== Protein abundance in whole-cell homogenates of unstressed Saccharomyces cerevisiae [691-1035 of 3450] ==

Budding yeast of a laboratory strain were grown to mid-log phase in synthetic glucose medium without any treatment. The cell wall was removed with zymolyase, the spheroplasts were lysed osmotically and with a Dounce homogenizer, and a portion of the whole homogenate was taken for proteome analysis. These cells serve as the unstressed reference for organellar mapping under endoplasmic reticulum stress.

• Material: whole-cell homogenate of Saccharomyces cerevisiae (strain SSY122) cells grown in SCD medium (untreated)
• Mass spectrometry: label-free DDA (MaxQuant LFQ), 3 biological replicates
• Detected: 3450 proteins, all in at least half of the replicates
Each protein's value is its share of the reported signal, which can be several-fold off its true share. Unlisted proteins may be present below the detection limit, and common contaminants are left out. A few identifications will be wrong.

691. Nucleoside diphosphate kinase (YNK1) [P36010]; 150 ppm
692. UPF0674 endoplasmic reticulum membrane protein YNR021W (YNR021W) [P53723]; 150 ppm
693. RuvB-like protein 2 (RVB2) [Q12464]; 150 ppm
694. Proteasome subunit alpha type-3 (PRE9) [P23638]; 150 ppm
695. Protease B inhibitor 2 (PBI2) [P0CT04]; 150 ppm
696. Delta-aminolevulinic acid dehydratase (HEM2) [P05373]; 150 ppm
697. Large ribosomal subunit protein uL11m (MRPL19) [P53875]; 150 ppm
698. Carboxypeptidase S (CPS1) [P27614]; 150 ppm
699. FACT complex subunit SPT16 (SPT16) [P32558]; 150 ppm
700. Pyruvate carboxylase 1 (PYC1) [P11154]; 150 ppm
701. Mitochondrial oxaloacetate transport protein (OAC1) [P32332]; 150 ppm
702. Protein phosphatase 2C homolog 2 (PTC2) [P39966]; 150 ppm
703. DNA-directed RNA polymerase I subunit RPA34 (RPA34) [P47006]; 150 ppm
704. Anthranilate synthase component 1 (TRP2) [P00899]; 150 ppm
705. L-2-aminoadipate reductase (LYS2) [P07702]; 150 ppm
706. Multifunctional methyltransferase subunit TRM112 (TRM112) [P53738]; 150 ppm
707. Regulator of ribosome biosynthesis (RRS1) [Q08746]; 150 ppm
708. Nucleolar protein 12 (NOP12) [Q08208]; 150 ppm
709. Protein ERP2 (ERP2) [P39704]; 150 ppm
710. Stress protein DDR48 (DDR48) [P18899]; 150 ppm
711. Saccharopine dehydrogenase [NADP(+), L-glutamate-forming] (LYS9) [P38999]; 150 ppm
712. Coatomer subunit zeta (RET3) [P53600]; 150 ppm
713. Cytochrome b-c1 complex subunit 8, mitochondrial (QCR8) [P08525]; 140 ppm
714. Large ribosomal subunit protein bL12m (MNP1) [P53163]; 140 ppm
715. Nuclear polyadenylated RNA-binding protein 4 (HRP1) [Q99383]; 140 ppm
716. Protein arginine N-methyltransferase 1 (HMT1) [P38074]; 140 ppm
717. Mitochondrial import inner membrane translocase subunit TIM44 (TIM44) [Q01852]; 140 ppm
718. Ribonucleoside-diphosphate reductase large chain 1 (RNR1) [P21524]; 140 ppm
719. Translation machinery-associated protein 20 (TMA20) [P89886]; 140 ppm
720. Coatomer subunit beta (SEC26) [P41810]; 140 ppm
721. Transposon Ty2-DR1 Gag-Pol polyprotein (TY2B-DR1) [Q12472]; 140 ppm
722. Deoxyuridine 5'-triphosphate nucleotidohydrolase (DUT1) [P33317]; 140 ppm
723. Rab GDP-dissociation inhibitor (GDI1) [P39958]; 140 ppm
724. Actin-related protein 2 (ARP2) [P32381]; 140 ppm
725. Importin subunit beta-1 (KAP95) [Q06142]; 140 ppm
726. Monothiol glutaredoxin-5, mitochondrial (GRX5) [Q02784]; 140 ppm
727. 2-oxoglutarate dehydrogenase, mitochondrial (KGD1) [P20967]; 140 ppm
728. Chorismate mutase (ARO7) [P32178]; 140 ppm
729. NADPH--cytochrome P450 reductase (NCP1) [P16603]; 140 ppm
730. Glutaredoxin-1 (GRX1) [P25373]; 140 ppm
731. Ribosomal RNA small subunit methyltransferase NEP1 (EMG1) [Q06287]; 140 ppm
732. 3-keto-steroid reductase ERG27 (ERG27) [Q12452]; 140 ppm
733. Nuclear GTP-binding protein NUG1 (NUG1) [P40010]; 140 ppm
734. Proteasome subunit alpha type-5 (PUP2) [P32379]; 140 ppm
735. Coatomer subunit alpha (COP1) [P53622]; 140 ppm
736. Adenylosuccinate synthetase (ADE12) [P80210]; 140 ppm
737. Thiosulfate:glutathione sulfurtransferase (RDL1) [Q12305]; 140 ppm
738. DNA-directed RNA polymerases I, II, and III subunit RPABC1 (RPB5) [P20434]; 140 ppm
739. Fumarate hydratase, mitochondrial (FUM1) [P08417]; 140 ppm
740. Protein transport protein SEC24 (SEC24) [P40482]; 140 ppm
741. 3-hydroxy-3-methylglutaryl-coenzyme A reductase 1 (HMG1) [P12683]; 140 ppm
742. UV excision repair protein RAD23 (RAD23) [P32628]; 140 ppm
743. Cysteine proteinase 1, mitochondrial (LAP3) [Q01532]; 140 ppm
744. Translation machinery-associated protein 46 (TMA46) [Q12000]; 140 ppm
745. Translation initiation factor eIF2B subunit gamma (GCD1) [P09032]; 140 ppm
746. Alpha-soluble NSF attachment protein (SEC17) [P32602]; 140 ppm
747. Cohesin subunit SCC3 (IRR1) [P40541]; 140 ppm
748. Actin-related protein 3 (ARP3) [P47117]; 140 ppm
749. Spindle assembly checkpoint component MAD1 (MAD1) [P40957]; 140 ppm
750. Glutathione reductase (GLR1) [P41921]; 140 ppm
751. V-type proton ATPase subunit D (VMA8) [P32610]; 140 ppm
752. Tropomyosin-2 (TPM2) [P40414]; 140 ppm
753. Thiosulfate sulfurtransferase RDL2, mitochondrial (RDL2) [Q08742]; 140 ppm
754. Protein LSM12 (LSM12) [P38828]; 140 ppm
755. ATP synthase subunit epsilon, mitochondrial (ATP15) [P21306]; 140 ppm
756. Ceramide-binding protein SVF1 (SVF1) [Q05515]; 140 ppm
757. ADP-ribose pyrophosphatase (YSA1) [Q01976]; 140 ppm
758. Mannan polymerase complexes subunit MNN9 (MNN9) [P39107]; 130 ppm
759. D-arabinose dehydrogenase [NAD(P)+] heavy chain (ARA1) [P38115]; 130 ppm
760. Adenine deaminase (AAH1) [P53909]; 130 ppm
761. Ribose-phosphate pyrophosphokinase 5 (PRS5) [Q12265]; 130 ppm
762. Nuclear migration protein NUM1 (NUM1) [Q00402]; 130 ppm
763. Potassium-activated aldehyde dehydrogenase, mitochondrial (ALD4) [P46367]; 130 ppm
764. DNA-directed RNA polymerases I, II, and III subunit RPABC3 (RPB8) [P20436]; 130 ppm
765. Ribosome biogenesis protein TSR1 (TSR1) [Q07381]; 130 ppm
766. U3 small nucleolar RNA-associated protein 13 (UTP13) [Q05946]; 130 ppm
767. Dolichyl-phosphate-mannose--protein mannosyltransferase 4 (PMT4) [P46971]; 130 ppm
768. 26S proteasome regulatory subunit RPN1 (RPN1) [P38764]; 130 ppm
769. Ribosome biogenesis protein YTM1 (YTM1) [Q12024]; 130 ppm
770. Protein-lysine N-methyltransferase EFM5 (EFM5) [P53200]; 130 ppm
771. Elongation factor 3B (HEF3) [P53978]; 130 ppm, seen in 2 of 3
772. 26S proteasome regulatory subunit RPN13 (RPN13) [O13563]; 130 ppm
773. Serine/arginine (SR)-type shuttling mRNA binding protein GBP2 (GBP2) [P25555]; 130 ppm
774. Processing of GAS1 and ALP protein 2 (PGA2) [P53903]; 130 ppm
775. Uncharacterized protein MRP8 (MRP8) [P35719]; 130 ppm
776. Mitochondrial import inner membrane translocase subunit TIM50 (TIM50) [Q02776]; 130 ppm
777. Non-histone chromosomal protein 6B (NHP6B) [P11633]; 130 ppm
778. Very-long-chain 3-oxoacyl-CoA reductase (IFA38) [P38286]; 130 ppm
779. 26S proteasome regulatory subunit RPN9 (RPN9) [Q04062]; 130 ppm
780. Ribosome assembly protein RRB1 (RRB1) [Q04225]; 130 ppm
781. Nucleolar protein 13 (NOP13) [P53883]; 130 ppm
782. Ras-like protein 2 (RAS2) [P01120]; 130 ppm
783. Nucleolar GTP-binding protein 2 (NOG2) [P53742]; 130 ppm
784. Methionine aminopeptidase 2 (MAP2) [P38174]; 130 ppm
785. Saccharopine dehydrogenase [NAD(+), L-lysine-forming] (LYS1) [P38998]; 130 ppm
786. Pre-mRNA-splicing factor ATP-dependent RNA helicase PRP43 (PRP43) [P53131]; 130 ppm
787. Protein transport protein SBH1 (SBH1) [P52870]; 130 ppm
788. Cell division control protein 11 (CDC11) [P32458]; 130 ppm
789. Guanine nucleotide-binding protein alpha-2 subunit (GPA2) [P10823]; 130 ppm
790. Ribosome biogenesis protein RLP7 (RLP7) [P40693]; 130 ppm
791. 4-nitrophenylphosphatase (PHO13) [P19881]; 130 ppm
792. ATP synthase subunit g, mitochondrial (ATP20) [Q12233]; 130 ppm
793. Nucleolar complex protein 14 (NOP14) [Q99207]; 130 ppm
794. F-box protein SKP2 (SKP2) [P42843]; 130 ppm
795. Sulfite reductase [NADPH] subunit beta (MET5) [P47169]; 130 ppm
796. Prohibitin-1 (PHB1) [P40961]; 130 ppm
797. Glucokinase-1 (GLK1) [P17709]; 130 ppm
798. Thiosulfate sulfurtransferase TUM1 (TUM1) [Q08686]; 130 ppm
799. Methylthioribose-1-phosphate isomerase (MRI1) [Q06489]; 130 ppm
800. Tricalbin-3 (TCB3) [Q03640]; 130 ppm
801. Prohibitin-2 (PHB2) [P50085]; 130 ppm
802. Cytochrome b-c1 complex subunit 10, mitochondrial (QCR10) [P37299]; 130 ppm
803. Proteasome subunit alpha type-2 (PRE8) [P23639]; 130 ppm
804. 26S proteasome regulatory subunit RPN3 (RPN3) [P40016]; 130 ppm
805. Casein kinase II subunit alpha' (CKA2) [P19454]; 130 ppm
806. Translation machinery-associated protein 10 (TMA10) [Q06177]; 130 ppm
807. ATP-dependent RNA helicase DBP5 (DBP5) [P20449]; 130 ppm
808. DNA-directed RNA polymerase II subunit RPB2 (RPB2) [P08518]; 130 ppm
809. Uncharacterized protein YIL002W-A (YIL002W-A) [Q3E7Z5]; 130 ppm
810. Peroxisomal membrane protein PMP27 (PEX11) [Q12462]; 130 ppm
811. Cytosine deaminase (FCY1) [Q12178]; 120 ppm
812. Proteasome subunit beta type-4 (PRE1) [P22141]; 120 ppm
813. Proteasome subunit alpha type-1 (SCL1) [P21243]; 120 ppm
814. ATP-dependent RNA helicase DOB1 (MTR4) [P47047]; 120 ppm
815. Cerevisin (PRB1) [P09232]; 120 ppm
816. Guanosine-diphosphatase (GDA1) [P32621]; 120 ppm
817. Cell wall protein CWP1 (CWP1) [P28319]; 120 ppm
818. 5-oxoprolinase (OXP1) [P28273]; 120 ppm
819. Protein phosphatase PP2A regulatory subunit A (TPD3) [P31383]; 120 ppm
820. NADPH-dependent aldehyde reductase ARI1 (ARI1) [P53111]; 120 ppm
821. ATP synthase subunit J, mitochondrial (ATP18) [P81450]; 120 ppm
822. Diphthine methyl ester synthase (DPH5) [P32469]; 120 ppm
823. Mitochondrial glycine transporter YMC1 (YMC1) [P32331]; 120 ppm
824. Increased sodium tolerance protein 2 (IST2) [P38250]; 120 ppm
825. Arginase (CAR1) [P00812]; 120 ppm
826. Enhancer of translation termination 1 (ETT1) [Q08421]; 120 ppm
827. Intermembrane lipid transfer protein VPS13 (VPS13) [Q07878]; 120 ppm
828. Cytochrome c oxidase subunit 9, mitochondrial (COX9) [P07255]; 120 ppm
829. Pre-mRNA polyadenylation factor FIP1 (FIP1) [P45976]; 120 ppm
830. LETM1 domain-containing protein YLH47, mitochondrial (YLH47) [Q06493]; 120 ppm
831. Probable pseudouridine-5'-phosphatase YKL033W-A (YKL033W-A) [Q86ZR7]; 120 ppm
832. U3 small nucleolar RNA-associated protein 10 (UTP10) [P42945]; 120 ppm
833. Ubiquitin carboxyl-terminal hydrolase 6 (UBP6) [P43593]; 120 ppm
834. Minichromosome maintenance protein 5 (MCM5) [P29496]; 120 ppm
835. Heat shock protein 78, mitochondrial (HSP78) [P33416]; 120 ppm
836. 60S ribosome subunit biogenesis protein NIP7 (NIP7) [Q08962]; 120 ppm
837. ATP-dependent bile acid permease (YBT1) [P32386]; 120 ppm
838. ATP-dependent helicase FUN30 (FUN30) [P31380]; 120 ppm
839. DNA-directed RNA polymerase I subunit RPA43 (RPA43) [P46669]; 120 ppm
840. Vacuolar protein 8 (VAC8) [P39968]; 120 ppm
841. Bifunctional purine biosynthesis protein ADE16 (ADE16) [P54113]; 120 ppm
842. Ferrochelatase, mitochondrial (HEM15) [P16622]; 120 ppm
843. Post-transcriptional regulator MKT1 (MKT1) [P40850]; 120 ppm
844. NGG1-interacting factor 3 (NIF3) [P53081]; 120 ppm
845. Monothiol glutaredoxin-3 (GRX3) [Q03835]; 120 ppm
846. Protein SSD1 (SSD1) [P24276]; 120 ppm
847. ER export of PMA1 protein 1 (EXP1) [Q07541]; 120 ppm
848. DNA-directed RNA polymerase, mitochondrial (RPO41) [P13433]; 120 ppm
849. U3 small nucleolar RNA-associated protein 4 (UTP4) [Q06679]; 120 ppm
850. Peptidyl-prolyl cis-trans isomerase FPR2 (FPR2) [P32472]; 120 ppm
851. C-22 sterol desaturase ERG5 (ERG5) [P54781]; 120 ppm
852. 26S proteasome regulatory subunit 4 homolog (RPT2) [P40327]; 120 ppm
853. Proteasome subunit beta type-2 (PUP1) [P25043]; 120 ppm
854. Periodic tryptophan protein 1 (PWP1) [P21304]; 120 ppm
855. Cytochrome c oxidase subunit 5A, mitochondrial (COX5A) [P00424]; 120 ppm
856. 26S proteasome regulatory subunit RPN12 (RPN12) [P32496]; 120 ppm
857. Ubiquitin carboxyl-terminal hydrolase RPN11 (RPN11) [P43588]; 120 ppm
858. 26S proteasome subunit RPT4 (RPT4) [P53549]; 120 ppm
859. 26S proteasome regulatory subunit RPN2 (RPN2) [P32565]; 120 ppm
860. DNA-directed RNA polymerases I, II, and III subunit RPABC5 (RPB10) [P22139]; 120 ppm
861. Translocation protein SEC62 (SEC62) [P21825]; 120 ppm
862. Protein transport protein SEC61 (SEC61) [P32915]; 120 ppm
863. U3 small nucleolar RNA-associated protein 9 (UTP9) [P38882]; 120 ppm
864. Delta-1-pyrroline-5-carboxylate dehydrogenase, mitochondrial (PUT2) [P07275]; 120 ppm
865. Probable circularly permuted 1,3-beta-glucanase TOS1 (TOS1) [P38288]; 120 ppm
866. Elongation factor 1 alpha-like protein (HBS1) [P32769]; 120 ppm
867. Phosphomevalonate kinase (ERG8) [P24521]; 120 ppm
868. Succinate dehydrogenase [ubiquinone] flavoprotein subunit, mitochondrial (SDH1) [Q00711]; 120 ppm
869. Proteasome subunit beta type-5 (PRE2) [P30656]; 120 ppm
870. Fe-S cluster assembly protein DRE2 (DRE2) [P36152]; 110 ppm
871. Flippase kinase 1 (FPK1) [P53739]; 110 ppm, seen in 2 of 3
872. Suppressor of kinetochore protein 1 (SKP1) [P52286]; 110 ppm
873. Uncharacterized protein YLR179C (YLR179C) [Q06252]; 110 ppm
874. General transcriptional corepressor TUP1 (TUP1) [P16649]; 110 ppm
875. Actin-related protein 2/3 complex subunit 1 (ARC40) [P38328]; 110 ppm
876. Coatomer subunit epsilon (SEC28) [P40509]; 110 ppm
877. Cell division control protein 12 (CDC12) [P32468]; 110 ppm
878. Cytochrome c1, heme protein, mitochondrial (CYT1) [P07143]; 110 ppm
879. Fumarate reductase 1 (FRD1) [P32614]; 110 ppm
880. Protein SSO1 (SSO1) [P32867]; 110 ppm
881. Phosphatidylinositol transfer protein CSR1 (CSR1) [Q06705]; 110 ppm
882. 26S proteasome regulatory subunit 6B homolog (RPT3) [P33298]; 110 ppm
883. Uridylate kinase (URA6) [P15700]; 110 ppm
884. Probable phosphatase PSR2 (PSR2) [Q07949]; 110 ppm
885. F-actin-capping protein subunit alpha (CAP1) [P28495]; 110 ppm
886. S-adenosylmethionine permease SAM3 (SAM3) [Q08986]; 110 ppm
887. F(1)-ATPase inhibitor IF(1), mitochondrial (INH1) [P01097]; 110 ppm
888. Ergosterol biosynthetic protein 28 (ERG28) [P40030]; 110 ppm
889. 1,3-beta-glucanosyltransferase GAS5 (GAS5) [Q08193]; 110 ppm
890. Sideroflexin FSF1 (FSF1) [Q12029]; 110 ppm
891. La protein homolog (LHP1) [P33399]; 110 ppm
892. Small ribosomal subunit protein uS4A (RPS9A) [O13516]; 110 ppm
893. Phosphatidylethanolamine N-methyltransferase (CHO2) [P05374]; 110 ppm
894. 3-hydroxyanthranilate 3,4-dioxygenase (BNA1) [P47096]; 110 ppm
895. UPF0495 protein YPR010C-A (YPR010C-A) [A5Z2X5]; 110 ppm
896. Alpha-1,2-mannosyltransferase MNN5 (MNN5) [P46982]; 110 ppm
897. U3 small nucleolar RNA-associated protein 22 (UTP22) [P53254]; 110 ppm
898. Cytochrome c peroxidase, mitochondrial (CCP1) [P00431]; 110 ppm
899. (R,R)-butanediol dehydrogenase (BDH1) [P39714]; 110 ppm
900. Low-affinity glucose transporter HXT1 (HXT1) [P32465]; 110 ppm
901. Sedoheptulose 1,7-bisphosphatase (SHB17) [P36136]; 110 ppm
902. Exportin-1 (CRM1) [P30822]; 110 ppm
903. Transposon Ty1-OL Gag-Pol polyprotein (TY1B-OL) [Q12273]; 110 ppm
904. ATP-dependent RNA helicase DHH1 (DHH1) [P39517]; 110 ppm
905. tRNA (guanine-N(7)-)-methyltransferase non-catalytic subunit TRM82 (TRM82) [Q03774]; 110 ppm
906. Signal recognition particle subunit SRP72 (SRP72) [P38688]; 110 ppm
907. Ubiquitin-conjugating enzyme E2 1 (UBC1) [P21734]; 110 ppm
908. Guanine nucleotide exchange factor SRM1 (SRM1) [P21827]; 110 ppm
909. NADPH-dependent 1-acyldihydroxyacetone phosphate reductase (AYR1) [P40471]; 110 ppm
910. 5'-3' exoribonuclease 1 (XRN1) [P22147]; 110 ppm
911. Importin subunit beta-3 (PSE1) [P32337]; 110 ppm
912. Histone H2A.Z (HTZ1) [Q12692]; 110 ppm
913. ER-derived vesicles protein ERV46 (ERV46) [P39727]; 110 ppm
914. Vacuolar transporter chaperone complex subunit 1 (VTC1) [P40046]; 110 ppm
915. EH domain-containing and endocytosis protein 1 (EDE1) [P34216]; 110 ppm
916. Serine palmitoyltransferase 2 (LCB2) [P40970]; 110 ppm
917. Dolichyl-diphosphooligosaccharide--protein glycosyltransferase subunit WBP1 (WBP1) [P33767]; 110 ppm
918. Ribose-5-phosphate isomerase (RKI1) [Q12189]; 110 ppm
919. Vacuolar membrane protein PEP3 (PEP3) [P27801]; 110 ppm
920. Ceramide very long chain fatty acid hydroxylase SCS7 (SCS7) [Q03529]; 110 ppm
921. Casein kinase I homolog 2 (YCK2) [P23292]; 110 ppm
922. tRNA (guanine(26)-N(2))-dimethyltransferase, mitochondrial (TRM1) [P15565]; 110 ppm
923. U3 small nucleolar ribonucleoprotein protein LCP5 (LCP5) [P40079]; 110 ppm
924. Phosphoserine phosphatase (SER2) [P42941]; 110 ppm
925. Dolichyl-diphosphooligosaccharide--protein glycosyltransferase subunit 1 (OST1) [P41543]; 110 ppm
926. Carboxypeptidase Y (PRC1) [P00729]; 110 ppm
927. Homoaconitase, mitochondrial (LYS4) [P49367]; 110 ppm
928. Mitochondrial protein PET191 (PET191) [Q02772]; 110 ppm
929. Actin-related protein 2/3 complex subunit 4 (ARC19) [P33204]; 110 ppm
930. Putative ATP-dependent RNA helicase YLR419W (YLR419W) [Q06698]; 110 ppm
931. tRNA N6-adenosine threonylcarbamoyltransferase (KAE1) [P36132]; 100 ppm
932. ATP synthase subunit e, mitochondrial (TIM11) [P81449]; 100 ppm
933. Amidophosphoribosyltransferase (ADE4) [P04046]; 100 ppm
934. Phosphatidylinositol transfer protein PDR16 (PDR16) [P53860]; 100 ppm
935. 26S proteasome regulatory subunit RPN8 (RPN8) [Q08723]; 100 ppm
936. Ribosomal RNA-processing protein 1 (RRP1) [P35178]; 100 ppm
937. Probable alpha-1,6-mannosyltransferase MNN11 (MNN11) [P46985]; 100 ppm
938. ER-derived vesicles protein ERV29 (ERV29) [P53337]; 100 ppm
939. Phosphoacetylglucosamine mutase (PCM1) [P38628]; 100 ppm
940. Nucleolar pre-ribosomal-associated protein 1 (URB1) [P34241]; 100 ppm
941. Helicase SEN1 (SEN1) [Q00416]; 100 ppm
942. WW domain-containing protein WWM1 (WWM1) [P43582]; 100 ppm
943. D-lactate dehydrogenase [cytochrome] 1, mitochondrial (DLD1) [P32891]; 100 ppm
944. ATP-dependent RNA helicase DBP9 (DBP9) [Q06218]; 100 ppm
945. Proteasome subunit beta type-1 (PRE3) [P38624]; 100 ppm
946. Protein arginine N-methyltransferase SFM1 (SFM1) [Q12314]; 100 ppm
947. Homocysteine S-methyltransferase 2 (SAM4) [Q08985]; 100 ppm
948. Protein JSN1 (JSN1) [P47135]; 100 ppm
949. Protein LSO2 (LSO2) [Q3E772]; 100 ppm
950. Phospholipid-transporting ATPase DRS2 (DRS2) [P39524]; 100 ppm
951. 5'-AMP-activated protein kinase subunit gamma (SNF4) [P12904]; 100 ppm
952. Omega-amidase NIT3 (NIT3) [P49954]; 100 ppm
953. Protein SDS23 (SDS23) [P53172]; 100 ppm
954. Pyruvate dehydrogenase complex protein X component, mitochondrial (PDX1) [P16451]; 100 ppm
955. Uncharacterized protein YPR148C (YPR148C) [Q06523]; 100 ppm
956. Translocation protein SEC66 (SEC66) [P33754]; 100 ppm
957. Superoxide dismutase 1 copper chaperone (CCS1) [P40202]; 100 ppm
958. Uncharacterized protein YPR063C (YPR063C) [Q12160]; 100 ppm
959. Glycolipid 2-alpha-mannosyltransferase (KRE2) [P27809]; 100 ppm
960. Ribosome biogenesis protein NSA2 (NSA2) [P40078]; 100 ppm
961. Essential for maintenance of the cell wall protein 1 (EMW1) [P42842]; 100 ppm
962. Protein EMP47 (EMP47) [P43555]; 100 ppm
963. Protein phosphatase PP2A regulatory subunit B (CDC55) [Q00362]; 100 ppm
964. Glutamate 5-kinase (PRO1) [P32264]; 100 ppm
965. Histone H1 (HHO1) [P53551]; 100 ppm
966. ADP-ribosylation factor GTPase-activating protein effector protein 2 (AGE2) [P40529]; 100 ppm
967. Proteasome subunit beta type-3 (PUP3) [P25451]; 100 ppm
968. 26S proteasome regulatory subunit 8 homolog (RPT6) [Q01939]; 100 ppm
969. ER membrane protein complex subunit 5 (EMC5) [P40540]; 100 ppm
970. Actin cytoskeleton-regulatory complex protein SLA1 (SLA1) [P32790]; 100 ppm
971. 60S ribosomal subunit assembly/export protein LOC1 (LOC1) [P43586]; 100 ppm
972. Glycerol 2-dehydrogenase (NADP(+)) (GCY1) [P14065]; 100 ppm
973. Nucleolar protein 4 (NOP4) [P37838]; 99 ppm
974. Maintenance of telomere capping protein 1 (MTC1) [P47018]; 99 ppm
975. Golgi apyrase (YND1) [P40009]; 99 ppm
976. Proteasome subunit beta type-6 (PRE7) [P23724]; 99 ppm
977. Probable 1,3-beta-glucanosyltransferase GAS3 (GAS3) [Q03655]; 99 ppm
978. N-terminal acetyltransferase A complex subunit NAT1 (NAT1) [P12945]; 99 ppm
979. Uncharacterized protein YBR085C-A (YBR085C-A) [O43137]; 99 ppm
980. Prefoldin subunit 3 (PAC10) [P48363]; 99 ppm
981. Glycerol-1-phosphate phosphohydrolase 2 (GPP2) [P40106]; 98 ppm
982. Hsp90 co-chaperone Cdc37 (CDC37) [P06101]; 98 ppm
983. Pre-rRNA-processing protein RIX1 (RIX1) [P38883]; 98 ppm
984. Ribosome biogenesis protein SSF1 (SSF1) [P38789]; 98 ppm
985. Mitochondrial genome maintenance protein MGM101 (MGM101) [P32787]; 98 ppm
986. Hexokinase-1 (HXK1) [P04806]; 98 ppm
987. PAB1-binding protein 1 (PBP1) [P53297]; 97 ppm
988. Nucleolar complex protein 2 (NOC2) [P39744]; 97 ppm
989. LSM1-LSM7 complex subunit LSM1 (LSM1) [P47017]; 97 ppm
990. Probable electron transfer flavoprotein subunit beta (CIR1) [P42940]; 97 ppm
991. Actin-related protein 2/3 complex subunit 5 (ARC15) [P40518]; 97 ppm
992. Mitochondrial import inner membrane translocase subunit TIM8 (TIM8) [P57744]; 97 ppm
993. Protein HGH1 (HGH1) [P48362]; 97 ppm
994. Uncharacterized protein YMR074C (YMR074C) [Q04773]; 97 ppm
995. Transcription elongation factor SPT5 (SPT5) [P27692]; 97 ppm
996. Inactive metallocarboxypeptidase ECM14 (ECM14) [P38836]; 97 ppm
997. Protein GCN20 (GCN20) [P43535]; 96 ppm
998. Plasma membrane-associated coenzyme Q6 reductase PGA3 (PGA3) [Q12746]; 96 ppm
999. tRNA acetyltransferase TAN1 (TAN1) [P53072]; 96 ppm
1000. GTP-binding protein YPT52 (YPT52) [P36018]; 96 ppm
1001. Actin-interacting protein 1 (AIP1) [P46680]; 96 ppm
1002. High-affinity glucose transporter HXT2 (HXT2) [P23585]; 96 ppm
1003. Dihydrolipoyllysine-residue succinyltransferase component of 2-oxoglutarate dehydrogenase complex, mitochondrial (KGD2) [P19262]; 96 ppm
1004. Mitochondrial acidic protein MAM33 (MAM33) [P40513]; 96 ppm
1005. ATP-dependent RNA helicase HCA4 (HCA4) [P20448]; 96 ppm
1006. LSM complex subunit LSM5 (LSM5) [P40089]; 95 ppm
1007. 26S proteasome regulatory subunit RPN5 (RPN5) [Q12250]; 95 ppm
1008. Zinc finger protein MSN4 (MSN4) [P33749]; 95 ppm, seen in 2 of 3
1009. Dimethyladenosine transferase (DIM1) [P41819]; 95 ppm
1010. DNA-directed RNA polymerases I, II, and III subunit RPABC4 (RPC10) [P40422]; 95 ppm
1011. Protein SSP120 (SSP120) [P39931]; 94 ppm
1012. Ribosome biogenesis protein RLP24 (RLP24) [Q07915]; 94 ppm
1013. Reduced viability upon starvation protein 161 (RVS161) [P25343]; 94 ppm
1014. Protein CSF1 (CSF1) [Q12150]; 94 ppm
1015. ADP-ribosylation factor-binding protein GGA2 (GGA2) [P38817]; 94 ppm
1016. Altered inheritance of mitochondria protein 6 (AIM6) [Q07716]; 94 ppm
1017. Phosphoribosylaminoimidazole carboxylase (ADE2) [P21264]; 93 ppm
1018. Putative uncharacterized oxidoreductase YGL039W (YGL039W) [P53183]; 93 ppm
1019. DNA-directed RNA polymerase II subunit RPB4 (RPB4) [P20433]; 93 ppm
1020. Alpha-1,2 mannosyltransferase KTR1 (KTR1) [P27810]; 92 ppm
1021. tRNA ligase (TRL1) [P09880]; 92 ppm
1022. Protein MAK11 (MAK11) [P20484]; 92 ppm
1023. Putative carboxymethylenebutenolidase (YDL086W) [Q07505]; 92 ppm
1024. GTP-binding protein RHO3 (RHO3) [Q00245]; 92 ppm
1025. Phospholipid:diacylglycerol acyltransferase (LRO1) [P40345]; 92 ppm
1026. Translation initiation factor eIF2B subunit delta (GCD2) [P12754]; 92 ppm
1027. S-methyl-5'-thioadenosine phosphorylase (MEU1) [Q07938]; 92 ppm
1028. Reduced viability upon starvation protein 167 (RVS167) [P39743]; 92 ppm
1029. Ubiquitin-like protein MDY2 (MDY2) [Q12285]; 92 ppm
1030. Tricalbin-2 (TCB2) [P48231]; 91 ppm
1031. Protein SEY1 (SEY1) [Q99287]; 91 ppm
1032. Prefoldin subunit 6 (YKE2) [P52553]; 91 ppm
1033. Mitochondrial inner membrane m-AAA protease component YTA10 (AFG3) [P39925]; 90 ppm
1034. Ribosome-interacting GTPase 2 (RBG2) [P53295]; 90 ppm
1035. Myosin-5 (MYO5) [Q04439]; 90 ppm